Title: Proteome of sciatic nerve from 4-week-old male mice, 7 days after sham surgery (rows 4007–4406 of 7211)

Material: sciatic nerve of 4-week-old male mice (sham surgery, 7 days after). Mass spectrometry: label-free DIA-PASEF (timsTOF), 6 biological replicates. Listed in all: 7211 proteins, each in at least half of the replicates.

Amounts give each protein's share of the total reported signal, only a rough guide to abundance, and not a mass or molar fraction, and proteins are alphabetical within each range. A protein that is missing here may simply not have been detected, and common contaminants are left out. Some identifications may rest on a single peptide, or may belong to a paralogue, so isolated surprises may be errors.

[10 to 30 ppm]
symbol,name
Abcd2,ATP-binding cassette sub-family D member 2
Abcf3,ATP-binding cassette sub-family F member 3
Abhd11,sn-1-specific diacylglycerol lipase ABHD11
Abhd6,Monoacylglycerol lipase ABHD6
Acad11,Acyl-CoA dehydrogenase family member 11
Acp2,Lysosomal acid phosphatase
Acsl5,Long-chain-fatty-acid--CoA ligase 5
Adamtsl4,ADAMTS-like protein 4
Adck1,AarF domain-containing protein kinase 1
Adgre5,Adhesion G protein-coupled receptor E5
Adprs,ADP-ribosylhydrolase ARH3
Agpat1,1-acyl-sn-glycerol-3-phosphate acyltransferase alpha
Ahctf1,Protein ELYS
Akap10,"A-kinase anchor protein 10, mitochondrial"
Aktip,AKT-interacting protein
Aldh1l2,Mitochondrial 10-formyltetrahydrofolate dehydrogenase
Als2,Alsin
Anapc5,Anaphase-promoting complex subunit 5
Ankib1,Ankyrin repeat and IBR domain-containing protein 1
Ankrd13a,Ankyrin repeat domain-containing protein 13A
Ap4m1,AP-4 complex subunit mu-1
Apba3,Amyloid-beta A4 precursor protein-binding family A member 3
Aqr,RNA helicase aquarius
Arhgef40,Rho guanine nucleotide exchange factor 40
Arih2,E3 ubiquitin-protein ligase ARIH2
Armc8,Armadillo repeat-containing protein 8
Armcx3,Armadillo repeat-containing X-linked protein 3
Arpp19/Ensa,cAMP-regulated phosphoprotein 19
Arrb2,Beta-arrestin-2
Ash2l,Set1/Ash2 histone methyltransferase complex subunit ASH2
Atl2,Atlastin-2
Atrx,Transcriptional regulator ATRX
Babam2,BRISC and BRCA1-A complex member 2
Bcl2l1,Bcl-2-like protein 1
Bid,BH3-interacting domain death agonist
Birc6,Dual E2 ubiquitin-conjugating enzyme/E3 ubiquitin-protein ligase BIRC6
Brd3,Bromodomain-containing protein 3
Brsk1,Serine/threonine-protein kinase BRSK1
C1qtnf3,Complement C1q tumor necrosis factor-related protein 3
C1ra/C1rb,Complement C1r-A subcomponent
C5ar1,C5a anaphylatoxin chemotactic receptor 1
Ca5b,"Carbonic anhydrase 5B, mitochondrial"
Cap2,Adenylyl cyclase-associated protein 2
Casp6,Caspase-6
Cd180,CD180 antigen
Cd48,CD48 antigen
Cdc34,Ubiquitin-conjugating enzyme E2 R1
Cdr2l,Cerebellar degeneration-related protein 2-like
Celsr2,Cadherin EGF LAG seven-pass G-type receptor 2
Cfap418,Cilia- and flagella-associated protein 418
Chkb,Choline/ethanolamine kinase
Ckmt2,"Creatine kinase S-type, mitochondrial"
Cldnd1,Claudin domain-containing protein 1
Cln8,Protein CLN8
Clpb,Mitochondrial disaggregase
Cog2,Conserved oligomeric Golgi complex subunit 2
Col2a1,Collagen alpha-1(II) chain
Commd4,COMM domain-containing protein 4
Commd9,COMM domain-containing protein 9
Coro2a,Coronin-2A
Coro2b,Coronin-2B
Cox7a2,"Cytochrome c oxidase subunit 7A2, mitochondrial"
Cpsf1,Cleavage and polyadenylation specificity factor subunit 1
Cpsf3,Cleavage and polyadenylation specificity factor subunit 3
Cstf3,Cleavage stimulation factor subunit 3
Ctnnbl1,Beta-catenin-like protein 1
Cxadr,Coxsackievirus and adenovirus receptor homolog
Cyb5r2,NADH-cytochrome b5 reductase 2
Ddc,Aromatic-L-amino-acid decarboxylase
Ddhd1,Phospholipase DDHD1
Ddhd2,Triacylglycerol hydrolase DDHD2
Ddr1/Ddr2,Epithelial discoidin domain-containing receptor 1
Ddr2,Discoidin domain-containing receptor 2
Ddx24,ATP-dependent RNA helicase DDX24
Dhrs3,Short-chain dehydrogenase/reductase 3
Dhx29,ATP-dependent RNA helicase DHX29
Dnajb12,DnaJ homolog subfamily B member 12
Dnajc1,DnaJ homolog subfamily C member 1
Dnajc24,DnaJ homolog subfamily C member 24
Dock5,Dedicator of cytokinesis protein 5
Dok1,Docking protein 1
Dph5,Diphthine methyl ester synthase
Dpy30,Protein dpy-30 homolog
Dvl3,Segment polarity protein dishevelled homolog DVL-3
Dym,Dymeclin
Ecsit,"Evolutionarily conserved signaling intermediate in Toll pathway, mitochondrial"
Efr3a,Protein EFR3 homolog A
Egfl8,Epidermal growth factor-like protein 8
Egln1,Egl nine homolog 1
Elovl4,Very long chain fatty acid elongase 4
Emc10,ER membrane protein complex subunit 10
Endog,"Endonuclease G, mitochondrial"
Entpd3,Ectonucleoside triphosphate diphosphohydrolase 3
Epb42,Protein 4.2
Evc2,Limbin
Evi5,Ecotropic viral integration site 5 protein
Exosc3,Exosome complex component RRP40
F13b,Coagulation factor XIII B chain
Faah,Fatty-acid amide hydrolase 1
Fam120c,Constitutive coactivator of PPAR-gamma-like protein 2
Fbxl20,F-box/LRR-repeat protein 20
Fhip2a,FHF complex subunit HOOK interacting protein 2A
Fibp,Acidic fibroblast growth factor intracellular-binding protein
Fkbp14,Peptidyl-prolyl cis-trans isomerase FKBP14
Fmn2,Formin-2
Frg1,Protein FRG1
Fuca1,Tissue alpha-L-fucosidase
Galns,N-acetylgalactosamine-6-sulfatase
Gar1,H/ACA ribonucleoprotein complex subunit 1
Gas2l3,GAS2-like protein 3
Ggh,Gamma-glutamyl hydrolase
Ggt7,Glutathione hydrolase 7
Gipc1,PDZ domain-containing protein GIPC1
Git2,ARF GTPase-activating protein GIT2
Gla,Alpha-galactosidase A
Glmn,Glomulin
Gna14,Guanine nucleotide-binding protein subunit alpha-14
Gng12,Guanine nucleotide-binding protein G(I)/G(S)/G(O) subunit gamma-12
Golga2,Golgin subfamily A member 2
Gpat3,Glycerol-3-phosphate acyltransferase 3
Gpc3,Glypican-3
Gpsm1,G-protein-signaling modulator 1
Gpt2,Alanine aminotransferase 2
Grb10,Growth factor receptor-bound protein 10
Gucy1b1,Guanylate cyclase soluble subunit beta-1
H2-DMb1,"Class II histocompatibility antigen, M beta 1 chain"
H2-Eb1,
Hip1r,Huntingtin-interacting protein 1-related protein
Hmcn2,Hemicentin-2
Hmox1,Heme oxygenase 1
Hs2st1,Heparan sulfate 2-O-sulfotransferase 1
Hspa13,Heat shock 70 kDa protein 13
Hspa14,Heat shock 70 kDa protein 14
Htra1,Serine protease HTRA1
Htt,Huntingtin
Hycc1,Hyccin
Hykk,Hydroxylysine kinase
Icam1,Intercellular adhesion molecule 1
Il16,Pro-interleukin-16
Impact,Protein IMPACT
Inmt,Indolethylamine N-methyltransferase
Inpp5d,"Phosphatidylinositol 3,4,5-trisphosphate 5-phosphatase 1"
Inpp5f,Phosphatidylinositide phosphatase SAC2
Isoc2a,Isochorismatase domain-containing protein 2A
Itgb8,Integrin beta-8
Kbtbd11,Kelch repeat and BTB domain-containing protein 11
Kct2,Keratinocyte-associated transmembrane protein 2
Kiaa0513,Uncharacterized protein KIAA0513
Kif1b,Kinesin-like protein KIF1B
Klc4,Kinesin light chain 4
Lgals8,Galectin-8
Lgalsl,Galectin-related protein
Lgi2,Leucine-rich repeat LGI family member 2
Limd1,LIM domain-containing protein 1
Limd2,LIM domain-containing protein 2
Loxl2,Lysyl oxidase homolog 2
Lpl,Lipoprotein lipase
Lrrc75a,Leucine-rich repeat-containing protein 75A
Lsm14a,Protein LSM14 homolog A
Lyplal1,Lysophospholipase-like protein 1
Man1b1,"Endoplasmic reticulum mannosyl-oligosaccharide 1,2-alpha-mannosidase"
Man2b2,Epididymis-specific alpha-mannosidase
Map2k7,Dual specificity mitogen-activated protein kinase kinase 7
Marchf5,E3 ubiquitin-protein ligase MARCHF5
Masp2,Mannan-binding lectin serine protease 2
Mast1/Mast2,Microtubule-associated serine/threonine-protein kinase 1
Mbl2,Mannose-binding protein C
Mcm2,DNA replication licensing factor MCM2
Mfap1a/Mfap1b,Microfibrillar-associated protein 1A
Mfn1,Mitofusin-1
Mgat2,"Alpha-1,6-mannosyl-glycoprotein 2-beta-N-acetylglucosaminyltransferase"
Mia2,Melanoma inhibitory activity protein 2
Mical3,[F-actin]-monooxygenase MICAL3
Mid1ip1,Mid1-interacting protein 1
Mpv17,Mitochondrial inner membrane protein Mpv17
Mrpl16,Large ribosomal subunit protein uL16m
Mrpl23,Large ribosomal subunit protein uL23m
Mrpl28,Large ribosomal subunit protein bL28m
Mrpl37,Large ribosomal subunit protein mL37
Mrpl38,Large ribosomal subunit protein mL38
Mrpl41,Large ribosomal subunit protein mL41
Mrps34,Small ribosomal subunit protein mS34
Mrps35,Small ribosomal subunit protein mS35
Msrb3,"Methionine-R-sulfoxide reductase B3, mitochondrial"
Mta3,Metastasis-associated protein MTA3
Mtmr7,Phosphatidylinositol-3-phosphate phosphatase MTMR7
Mup20,Major urinary protein 20
Myo1f,Unconventional myosin-If
Myo9a,Unconventional myosin-IXa
Myom1,Myomesin-1
Naa35,"N-alpha-acetyltransferase 35, NatC auxiliary subunit"
Nadk2,"NAD kinase 2, mitochondrial"
Nanp,N-acylneuraminate-9-phosphatase
Nat2,Arylamine N-acetyltransferase 2
Nbea,Neurobeachin
Ncam2,Neural cell adhesion molecule 2
Ncf2,Neutrophil cytosol factor 2
Nckap1l,Nck-associated protein 1-like
Ndel1,Nuclear distribution protein nudE-like 1
Negr1,Neuronal growth regulator 1
Notch2,Neurogenic locus notch homolog protein 2
Nrbp1,Nuclear receptor-binding protein
Nrcam,Neuronal cell adhesion molecule
Nrp2,Neuropilin-2
Nsun6,tRNA (cytosine(72)-C(5))-methyltransferase NSUN6
Nt5dc3,5'-nucleotidase domain-containing protein 3
Nubp2,Cytosolic Fe-S cluster assembly factor NUBP2
Nudt12,NAD-capped RNA hydrolase NUDT12
Nup214,Nuclear pore complex protein Nup214
Nup35,Nucleoporin NUP35
Nup88,Nuclear pore complex protein Nup88
Odr4,Protein odr-4 homolog
Ormdl3,ORM1-like protein 3
Otud7a/Otud7b,OTU domain-containing protein 7A
Oxsm,"3-oxoacyl-[acyl-carrier-protein] synthase, mitochondrial"
Palm2,
Pard3,Partitioning defective 3 homolog
Pctp,Phosphatidylcholine transfer protein
Pdcl,Phosducin-like protein
Pde12,"2',5'-phosphodiesterase 12"
Pdk1,"[Pyruvate dehydrogenase (acetyl-transferring)] kinase isozyme 1, mitochondrial"
Pdpn,Podoplanin
Pds5a,Sister chromatid cohesion protein PDS5 homolog A
PEDS1,
Pex11b,Peroxisomal membrane protein 11B
Pfdn1,Prefoldin subunit 1
Pfkfb1/Pfkfb2/Pfkfb4,"6-phosphofructo-2-kinase/fructose-2,6-bisphosphatase 1"
Pglyrp2,N-acetylmuramoyl-L-alanine amidase
Pgs1,"CDP-diacylglycerol--glycerol-3-phosphate 3-phosphatidyltransferase, mitochondrial"
Pi4k2a,Phosphatidylinositol 4-kinase type 2-alpha
Pigk,GPI-anchor transamidase
Pik3r1,Phosphatidylinositol 3-kinase regulatory subunit alpha
Pithd1,PITH domain-containing protein 1
Pkn2,Serine/threonine-protein kinase N2
Pla2g7,Platelet-activating factor acetylhydrolase
Plcd3,"1-phosphatidylinositol 4,5-bisphosphate phosphodiesterase delta-3"
Plcg1,"1-phosphatidylinositol 4,5-bisphosphate phosphodiesterase gamma-1"
Plcg2,"1-phosphatidylinositol 4,5-bisphosphate phosphodiesterase gamma-2"
Plek,Pleckstrin
Plscr1,Phospholipid scramblase 1
Plscr2,Phospholipid scramblase 2
Plxdc1,Plexin domain-containing protein 1
Polr2c,DNA-directed RNA polymerase II subunit RPB3
Pomgnt2,"Protein O-linked-mannose beta-1,4-N-acetylglucosaminyltransferase 2"
Ppat,Amidophosphoribosyltransferase
Ppie,Peptidyl-prolyl cis-trans isomerase E
Ppm1h,Protein phosphatase 1H
Ppox,Protoporphyrinogen oxidase
Ppp1r11,E3 ubiquitin-protein ligase PPP1R11
Ppp1r12c,Protein phosphatase 1 regulatory subunit 12C
Ppp1r8,Nuclear inhibitor of protein phosphatase 1
Ppp6r1,Serine/threonine-protein phosphatase 6 regulatory subunit 1
Ppp6r2,Serine/threonine-protein phosphatase 6 regulatory subunit 2
Prkag2,5'-AMP-activated protein kinase subunit gamma-2
Prorsd1,Prolyl-tRNA synthetase associated domain-containing protein 1
Prpf31,U4/U6 small nuclear ribonucleoprotein Prp31
Prpf40a,Pre-mRNA-processing factor 40 homolog A
Psmd10,26S proteasome non-ATPase regulatory subunit 10
Psmg1,Proteasome assembly chaperone 1
Ptdss2,Phosphatidylserine synthase 2
Ptn,Pleiotrophin
Pts,6-pyruvoyl tetrahydrobiopterin synthase
Qrich1,Transcriptional regulator QRICH1
Rabggtb,Geranylgeranyl transferase type-2 subunit beta
Rac3,Ras-related C3 botulinum toxin substrate 3
Ralgapb,Ral GTPase-activating protein subunit beta
Ranbp9,Ran-binding protein 9
Rap1gap,Rap1 GTPase-activating protein 1
Rasip1,Ras-interacting protein 1
Raver1,Ribonucleoprotein PTB-binding 1
Rbm22,Pre-mRNA-splicing factor RBM22
Rbm26,RNA-binding protein 26
Rbmxl1,"RNA binding motif protein, X-linked-like-1"
Rbpj,Recombining binding protein suppressor of hairless
Rbsn,Rabenosyn-5
Reep3,Receptor expression-enhancing protein 3
Rel/Rela,Proto-oncogene c-Rel
Reps1/Reps2,RalBP1-associated Eps domain-containing protein 1
Reps2,RalBP1-associated Eps domain-containing protein 2
Retreg3,Reticulophagy regulator 3
Rfk,Riboflavin kinase
Rft1,Man(5)GlcNAc(2)-PP-dolichol translocation protein RFT1
Rftn1,Raftlin
Rgp1,RAB6A-GEF complex partner protein 2
Rgs3,Regulator of G-protein signaling 3
Rhbdf2,Inactive rhomboid protein 2
Rnase4,Ribonuclease 4
Rnf123,E3 ubiquitin-protein ligase RNF123
Rnf170,E3 ubiquitin-protein ligase RNF170
Rnf214,RING finger protein 214
Rnmt,mRNA cap guanine-N(7) methyltransferase
Rogdi,Protein rogdi homolog
Rpa3,Replication protein A 14 kDa subunit
Rpe,Ribulose-phosphate 3-epimerase
Rpia,Ribose-5-phosphate isomerase
Rps6ka4,Ribosomal protein S6 kinase alpha-4
Rrm2b,Ribonucleoside-diphosphate reductase subunit M2 B
Rrs1,Ribosome biogenesis regulatory protein homolog
Rtn4ip1,"NAD(P)H oxidoreductase RTN4IP1, mitochondrial"
Saa4,Serum amyloid A-4 protein
Sarm1,NAD(+) hydrolase SARM1
Sat2,Thialysine N-epsilon-acetyltransferase
Sco2,"Protein SCO2 homolog, mitochondrial"
Sdf2l1,Stromal cell-derived factor 2-like protein 1
Sdr39u1,Epimerase family protein SDR39U1
Sema7a,Semaphorin-7A
Septin4,Septin-4
Sfrp4,Secreted frizzled-related sequence protein 4
Sfxn5,Sideroflexin-5
Siae,Sialate O-acetylesterase
Sin3a,Paired amphipathic helix protein Sin3a
Slc25a17,Peroxisomal membrane protein PMP34
Slc30a9,"Proton-coupled zinc antiporter SLC30A9, mitochondrial"
Slc36a2,Proton-coupled amino acid transporter 2
Slfn5,Schlafen family member 5
Smarca4,SWI/SNF-related matrix-associated actin-dependent regulator of chromatin subfamily A member 4
Smpd2,Sphingomyelin phosphodiesterase 2
Sort1,Sortilin
Spats2l,SPATS2-like protein
Specc1l,Cytospin-A
Spg21,Maspardin
Sphk2,Sphingosine kinase 2
Spock2,Testican-2
Spryd7,SPRY domain-containing protein 7
Srd5a3,Polyprenal reductase
Srgap3,SLIT-ROBO Rho GTPase-activating protein 3
Stag1,Cohesin subunit SA-1
Stag2,Cohesin subunit SA-2
Stau1,Double-stranded RNA-binding protein Staufen homolog 1
Stbd1,Starch-binding domain-containing protein 1
Sting1,Stimulator of interferon genes protein
Stk25,Serine/threonine-protein kinase 25
Stk4,Serine/threonine-protein kinase 4
Stx18,Syntaxin-18
Stx5,Syntaxin-5
Sumf1,Formylglycine-generating enzyme
Sumf2,Inactive C-alpha-formylglycine-generating enzyme 2
Supt4h1a/Supt4h1b,Transcription elongation factor SPT4-A
Svep1,"Sushi, von Willebrand factor type A, EGF and pentraxin domain-containing protein 1"
Syne2,Nesprin-2
Syne3,Nesprin-3
Tars2,"Threonine--tRNA ligase, mitochondrial"
Tbc1d13,TBC1 domain family member 13
Tbc1d5,TBC1 domain family member 5
Tbce,Tubulin-specific chaperone E
Tbcel,Tubulin-specific chaperone cofactor E-like protein
Tbl1x/Tbl1xr1,F-box-like/WD repeat-containing protein TBL1X
Tcn2,Transcobalamin-2
Tecpr1,Tectonin beta-propeller repeat-containing protein 1
Thoc1,THO complex subunit 1
Timp2,Metalloproteinase inhibitor 2
Tmem168,Transmembrane protein 168
Tmem230,Transmembrane protein 230
Tmem254,Transmembrane protein 254
Tmem258,Dolichyl-diphosphooligosaccharide--protein glycosyltransferase subunit TMEM258
Tns2,Tensin-2
Toe1,Target of EGR1 protein 1
Tomm20,Mitochondrial import receptor subunit TOM20 homolog
Tor3a,Torsin-3A
Tp53rkb,EKC/KEOPS complex subunit Tp53rkb
Tpmt,Thiopurine S-methyltransferase
Trappc1,Trafficking protein particle complex subunit 1
Trim56,E3 ubiquitin-protein ligase TRIM56
Trmt5,tRNA (guanine(37)-N(1))-methyltransferase
Trpv2,Transient receptor potential cation channel subfamily V member 2
Tsc2,Tuberin
Tspan14,Tetraspanin-14
Tubg1/Tubg2,Tubulin gamma-1 chain
Tusc3,Dolichyl-diphosphooligosaccharide--protein glycosyltransferase subunit TUSC3
Txlna,Alpha-taxilin
Txnrd2,"Thioredoxin reductase 2, mitochondrial"
Ube2j1,Ubiquitin-conjugating enzyme E2 J1
Ube4a,Ubiquitin conjugation factor E4 A
Ubr2,E3 ubiquitin-protein ligase UBR2
Ubr3,E3 ubiquitin-protein ligase UBR3
Unc119b,Protein unc-119 homolog B
Unc93b1,Protein unc-93 homolog B1
Uqcc1,Ubiquinol-cytochrome c reductase complex assembly factor 1
Uqcc2,Ubiquinol-cytochrome c reductase complex assembly factor 2
Usp24,Ubiquitin carboxyl-terminal hydrolase 24
Usp6nl,USP6 N-terminal-like protein
Vav1,Proto-oncogene vav
Vipas39,Spermatogenesis-defective protein 39 homolog
Vkorc1,Vitamin K epoxide reductase complex subunit 1
Vps13a,Intermembrane lipid transfer protein VPS13A
Vps35l,VPS35 endosomal protein-sorting factor-like
Washc1,WASH complex subunit 1
Wdr13,WD repeat-containing protein 13
Wdr6,tRNA (34-2'-O)-methyltransferase regulator WDR6
Wdr70,WD repeat-containing protein 70
Wdr91,WD repeat-containing protein 91
Wwox,WW domain-containing oxidoreductase
Xrn2,5'-3' exoribonuclease 2
Zbp1,Z-DNA-binding protein 1
Zc3hav1,Zinc finger CCCH-type antiviral protein 1
Zfp36l2,mRNA decay activator protein ZFP36L2
Zfpl1,Zinc finger protein-like 1
Znf326,DBIRD complex subunit ZNF326
Znfx1,NFX1-type zinc finger-containing protein 1
Zranb2,Zinc finger Ran-binding domain-containing protein 2